== XELAEV_18011255mg – Cystatin domain-containing protein, Xenopus laevis ==

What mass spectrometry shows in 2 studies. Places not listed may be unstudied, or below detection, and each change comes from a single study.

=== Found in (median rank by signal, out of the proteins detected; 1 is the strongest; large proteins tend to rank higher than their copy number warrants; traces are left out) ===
* oocytes: #210 of 5100 (1 study)
* D11 blastomere: #200 of 430 (1 study)

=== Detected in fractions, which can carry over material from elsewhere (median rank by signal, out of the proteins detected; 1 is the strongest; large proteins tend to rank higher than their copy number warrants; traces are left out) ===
* D11 blastomere, aspirated subcellular portion: #270 of 1200 (1 study)